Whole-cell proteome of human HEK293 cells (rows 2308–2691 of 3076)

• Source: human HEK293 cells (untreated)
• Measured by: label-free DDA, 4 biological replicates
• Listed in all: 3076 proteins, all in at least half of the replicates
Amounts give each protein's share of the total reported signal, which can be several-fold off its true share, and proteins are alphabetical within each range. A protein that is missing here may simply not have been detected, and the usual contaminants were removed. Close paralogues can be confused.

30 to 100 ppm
ABCB10 [Q9NRK6]; ACAA1 [P09110]; ADPGK [Q9BRR6]; ANXA4 [P09525]; ARF6 [P62330]; ARHGEF2 [Q92974]; ASRGL1 [Q7L266]; ATAD1 [Q8NBU5]; ATL2 [Q8NHH9]; ATP6V0A1 [Q93050]; ATXN2 [Q99700]; BAZ1B [Q9UIG0]; BCS1L [Q9Y276]; BOP1 [Q14137]; BRI3BP [Q8WY22]; C12orf57 [Q99622]; C9orf78 [Q9NZ63].
CC2D1A [Q6P1N0]; CCDC12 [Q8WUD4]; CCDC22 [O60826]; CCDC6 [Q16204]; CDC34 [P49427]; CDK5RAP3 [Q96JB5]; CDK7 [P50613]; CHAF1B [Q13112]; CIAO1 [O76071]; CKAP2 [Q8WWK9]; CLASP2 [O75122]; COIL [P38432]; COQ8A [Q8NI60]; CRLF3 [Q8IUI8]; CRTAP [O75718]; CSNK1A1 [P48729]; CTSL [P07711].
CUL5 [Q93034]; DDX41 [Q9UJV9]; DDX50 [Q9BQ39]; DHX36 [Q9H2U1]; DHX8 [Q14562]; DLGAP5 [Q15398]; DNAJC11 [Q9NVH1]; DNAJC3 [Q13217]; DPM3 [Q9P2X0]; DPYSL3 [Q14195]; EGLN1 [Q9GZT9]; EPS15 [P42566]; ERAL1 [O75616]; ESF1 [Q9H501]; FAM120A [Q9NZB2]; FANCD2 [Q9BXW9]; FBXO7 [Q9Y3I1].
FIP1L1 [Q6UN15]; GATC [O43716]; GHITM [Q9H3K2]; GLYR1 [Q49A26]; GNA13 [Q14344]; GNAI2 [P04899]; GNL1 [P36915]; GOLM1 [Q8NBJ4]; HAX1 [O00165]; IDH3G [P51553]; IRF2BP1 [Q8IU81]; ISYNA1 [Q9NPH2]; JUP [P14923]; KCTD15 [Q96SI1]; KIF23 [Q02241]; KLC2 [Q9H0B6]; L3HYPDH [Q96EM0].
LAS1L [Q9Y4W2]; LIMD1 [Q9UGP4]; LLGL1 [Q15334]; LMAN2L [Q9H0V9]; LRRFIP1 [Q32MZ4]; LRRFIP2 [Q9Y608]; LSM14A [Q8ND56]; MACF1 [Q9UPN3]; MAD1L1 [Q9Y6D9]; MARCHF5 [Q9NX47]; METTL2B [Q6P1Q9]; METTL3 [Q86U44]; MFAP1 [P55081]; MINDY3 [Q9H8M7]; MORF4L1 [Q9UBU8]; MRPL1 [Q9BYD6]; MRPL13 [Q9BYD1].
MRPL40 [Q9NQ50]; MRPL47 [Q9HD33]; MRPL50 [Q8N5N7]; MRPS10 [P82664]; MRPS25 [P82663]; MRPS5 [P82675]; MVB12A [Q96EY5]; NDUFA11 [Q86Y39]; NDUFB1 [O75438]; NECTIN2 [Q92692]; NELFCD [Q8IXH7]; NME3 [Q13232]; NOC3L [Q8WTT2]; NOL10 [Q9BSC4]; NOL11 [Q9H8H0]; NR2C2AP [Q86WQ0]; NT5C3A [Q9H0P0].
NUDT2 [P50583]; OGFR [Q9NZT2]; ORC4 [O43929]; OSBPL8 [Q9BZF1]; PARVA [Q9NVD7]; PATL1 [Q86TB9]; PBX1 [P40424]; PDCD11 [Q14690]; PDHX [O00330]; PDXP [Q96GD0]; PHAX [Q9H814]; PKN1 [Q16512]; PLAA [Q9Y263]; PLK1 [P53350]; PLOD2 [O00469]; PLOD3 [O60568]; PM20D2 [Q8IYS1].
POLR1A [O95602]; POLR1D [P0DPB6]; POLR1E [Q9GZS1]; POLR2I [P36954]; PPP1R10 [Q96QC0]; PPP1R12A [O14974]; PPWD1 [Q96BP3]; PRPF38A [Q8NAV1]; PRRC2B [Q5JSZ5]; PTK7 [Q13308]; PTPRF [P10586]; RAB23 [Q9ULC3]; RAB3GAP1 [Q15042]; RAB3GAP2 [Q9H2M9]; RABGGTB [P53611]; RAD18 [Q9NS91]; RADX [Q6NSI4].
RANGRF [Q9HD47]; RAP2C/RAP2A [Q9Y3L5]; RBBP5 [Q15291]; REPS1 [Q96D71]; RFC3 [P40938]; RHOT2 [Q8IXI1]; RIC8A [Q9NPQ8]; RMDN1 [Q96DB5]; RNF214 [Q8ND24]; SAAL1 [Q96ER3]; SDF4 [Q9BRK5]; SEPTIN8 [Q92599]; SHOC2 [Q9UQ13]; SMAD5/SMAD1 [Q99717]; SMARCAD1 [Q9H4L7]; SMARCC2 [Q8TAQ2]; SNX4 [O95219].
STAT3 [P40763]; STRN [O43815]; STX5 [Q13190]; SUCLA2 [Q9P2R7]; SUGP2 [Q8IX01]; TBL1XR1 [Q9BZK7]; TES [Q9UGI8]; THOC1 [Q96FV9]; TIMM10 [P62072]; TIMM29 [Q9BSF4]; TK1 [P04183]; TNKS1BP1 [Q9C0C2]; TNPO2 [O14787]; TOP1 [P11387]; TOP2B [Q02880]; TOX4 [O94842]; TP53BP1 [Q12888].
TRA2B [P62995]; TRIM25 [Q14258]; TRMT1 [Q9NXH9]; TRNT1 [Q96Q11]; TRUB1 [Q8WWH5]; TSEN15 [Q8WW01]; TXNRD2 [Q9NNW7]; UBR4 [Q5T4S7]; UQCC2 [Q9BRT2]; USP24 [Q9UPU5]; USP47 [Q96K76]; VPS26B [Q4G0F5]; VPS45 [Q9NRW7]; WAPL [Q7Z5K2]; WASH6P/WASH3P/WASH2P/… [Q9NQA3]; WDHD1 [O75717]; WDR3 [Q9UNX4].
WDR48 [Q8TAF3]; WDR70 [Q9NW82]; XRCC1 [P18887]; YIPF3 [Q9GZM5]; YOD1 [Q5VVQ6]; ZC3H11A [O75152]; ZNF598 [Q86UK7]; ZNG1A/ZNG1B/ZNG1E/… [Q9BRT8].

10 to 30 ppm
ABRAXAS2 [Q15018]; ACTR5 [Q9H9F9]; AIDA [Q96BJ3]; AKAP8L [Q9ULX6]; ALG5 [Q9Y673]; AMPD2 [Q01433]; ANKHD1 [Q8IWZ3]; AP3M1 [Q9Y2T2]; ARID3B [Q8IVW6]; ARIH2 [O95376]; BABAM1 [Q9NWV8]; BACC1 [Q8IXM2].
BAIAP2L1 [Q9UHR4]; BCAT2 [O15382]; BCKDHA [P12694]; BIRC6 [Q9NR09]; BRAP [Q7Z569]; BTAF1 [O14981]; CAMK1 [Q14012]; CBL [P22681]; CDCA3 [Q99618]; CDK9 [P50750]; CDKAL1 [Q5VV42]; CHD8 [Q9HCK8].
CHEK1 [O14757]; CHURC1 [Q8WUH1]; CIP2A [Q8TCG1]; CLIP1 [P30622]; CLP1 [Q92989]; COMMD9 [Q9P000]; COX20 [Q5RI15]; CSNK1E/CSNK1D [P49674]; CTH [P32929]; CTR9 [Q6PD62]; CWC22 [Q9HCG8]; DCAF1 [Q9Y4B6].
DCTN3 [O75935]; DDX51 [Q8N8A6]; DHRS7B [Q6IAN0]; DHX29 [Q7Z478]; DHX37 [Q8IY37]; DIDO1 [Q9BTC0]; DNAJC17 [Q9NVM6]; DPH2 [Q9BQC3]; DPP9 [Q86TI2]; DSP [P15924]; DYNC1LI2 [O43237]; ECSIT [Q9BQ95].
ERC1 [Q8IUD2]; ETFDH [Q16134]; ETHE1 [O95571]; EXOC2 [Q96KP1]; EXOC4 [Q96A65]; EXOC5 [O00471]; EXOC7 [Q9UPT5]; FOXK1 [P85037]; FTSJ3 [Q8IY81]; GCA [P28676]; GID8 [Q9NWU2]; GNL3L [Q9NVN8].
GOLGA3 [Q08378]; HAUS1 [Q96CS2]; HAUS6 [Q7Z4H7]; HEATR1 [Q9H583]; HIRIP3 [Q9BW71]; HOOK3 [Q86VS8]; HP1BP3 [Q5SSJ5]; HPCAL1 [P37235]; INTS3 [Q68E01]; IQGAP2 [Q13576]; ISY1 [Q9ULR0]; KDM3B [Q7LBC6].
KGD4 [P82909]; LANCL2 [Q9NS86]; MAP1S [Q66K74]; MAPK3 [P27361]; MARK2 [Q7KZI7]; MCAT [Q8IVS2]; MIPEP [Q99797]; MKLN1 [Q9UL63]; MMS19 [Q96T76]; MON2 [Q7Z3U7]; MPDU1 [O75352]; MRPS18A [Q9NVS2].
MYO1C [O00159]; NCBP3 [Q53F19]; NCK1 [P16333]; NEMF [O60524]; NOL9 [Q5SY16]; NT5C3B [Q969T7]; NUP188 [Q5SRE5]; OTUD5 [Q96G74]; PAGR1 [Q9BTK6]; PALLD [Q8WX93]; PARG [Q86W56]; PBRM1 [Q86U86].
PCID2 [Q5JVF3]; PCLAF [Q15004]; PCYT1A [P49585]; PDLIM3 [Q53GG5]; PELO [Q9BRX2]; PI4KB [Q9UBF8]; PIAS1/PIAS2 [O75925]; PLCB3 [Q01970]; PLEC [Q15149]; PML [P29590]; PNKP [Q96T60]; POLE [Q07864].
POLR1B [Q9H9Y6]; POLR1F [Q3B726]; POP1 [Q99575]; PPFIA1 [Q13136]; PPIG [Q13427]; PPIL2 [Q13356]; PRP4K [Q13523]; PRPF38B [Q5VTL8]; PSME4 [Q14997]; PTK2 [Q05397]; PTPN23 [Q9H3S7]; PUM3 [Q15397].
QRSL1 [Q9H0R6]; RAP1A [P62834]; RAVER2 [Q9HCJ3]; RBBP6 [Q7Z6E9]; RBM15 [Q96T37]; RBM27 [Q9P2N5]; RFC1 [P35251]; RMDN3 [Q96TC7]; RRAGC/RRAGD [Q9HB90]; RRP9 [O43818]; RSRC2 [Q7L4I2]; RUFY1 [Q96T51].
SARS2 [Q9NP81]; SCRN1 [Q12765]; SEC16A [O15027]; SETD7 [Q8WTS6]; SFXN4 [Q6P4A7]; SHMT1 [P34896]; SKP2 [Q13309]; SLC25A12 [O75746]; SLC25A22 [Q9H936]; SLC27A4 [Q6P1M0]; SLC5A6 [Q9Y289]; SMCHD1 [A6NHR9].
SORT1 [Q99523]; STRN4 [Q9NRL3]; STX18 [Q9P2W9]; STX8 [Q9UNK0]; STXBP3 [O00186]; STXBP4 [Q6ZWJ1]; TATDN1 [Q6P1N9]; TBC1D10B [Q4KMP7]; TBCD [Q9BTW9]; TDP2 [O95551]; TDRKH [Q9Y2W6]; TFIP11 [Q9UBB9].
THOC5 [Q13769]; THOC6 [Q86W42]; TIMMDC1 [Q9NPL8]; TJP2 [Q9UDY2]; TKFC [Q3LXA3]; TMEM70 [Q9BUB7]; TMX3 [Q96JJ7]; TOE1 [Q96GM8]; TOR1AIP2 [Q8NFQ8]; TPX2 [Q9ULW0]; TRMT1L [Q7Z2T5]; TTC27 [Q6P3X3].
TUBGCP2 [Q9BSJ2]; UBE3A [Q05086]; UNC119B [A6NIH7]; USP19 [O94966]; UTP25 [Q68CQ4]; VAC14 [Q08AM6]; VIRMA [Q69YN4]; WDR26 [Q9H7D7]; WNK1 [Q9H4A3]; WRAP53 [Q9BUR4]; WTAP [Q15007]; XPA [P23025].
XRCC4 [Q13426]; XRN1 [Q8IZH2]; ZBTB10 [Q96DT7]; ZCCHC8 [Q6NZY4]; ZFAND1 [Q8TCF1]; ZNF346 [Q9UL40]; ZNF638 [Q14966]; ZNF830 [Q96NB3]; ZWINT [O95229].